Cricetulus griseus Cul5 Cullin-5

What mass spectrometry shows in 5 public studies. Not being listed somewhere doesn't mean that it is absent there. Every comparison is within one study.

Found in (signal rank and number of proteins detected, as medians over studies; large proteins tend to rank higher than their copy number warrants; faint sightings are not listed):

CHO cells — #330 of 1100 (1 study)
CHO-K1 cells — #610 of 3700 (4 studies, 450 to 1100)
CHO-K1GS cells — #1700 of 4700 (1 study)